Daphnia magna APZ42_023165, ROP protein [A0A0P5T1D6]

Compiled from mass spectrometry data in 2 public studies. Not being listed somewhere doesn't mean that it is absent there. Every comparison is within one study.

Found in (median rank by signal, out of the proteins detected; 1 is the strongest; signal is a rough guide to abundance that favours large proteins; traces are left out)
  gut [#760 of 5000 (1 study)]
  whole body [#1300 of 4400 (1 study)]
  whole organism [#1400 of 2300 (1 study)]